## Gallus gallus AADAT (Aminotran_1_2 domain-containing protein)

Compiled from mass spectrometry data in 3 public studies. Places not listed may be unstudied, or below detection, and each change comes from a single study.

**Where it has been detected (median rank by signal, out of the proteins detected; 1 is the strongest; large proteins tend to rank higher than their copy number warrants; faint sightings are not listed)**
• liver; rank 1700 of 5300 (1 study)

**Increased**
• chondrogenic micromass cultures from chicken embryonic limb bud chondroprogenitor cells | day 15 vs day 1 of chondrogenic culture | 1.7-fold (n=3)
• chondrogenic micromass cultures from chicken embryonic limb bud chondroprogenitor cells | day 6 vs day 1 of chondrogenic culture | 2.5-fold (n=3)

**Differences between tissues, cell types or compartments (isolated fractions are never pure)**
• Gallus gallus embryo cells | migrasomes (trypsin) vs cell body | 1.4-fold higher (n=2)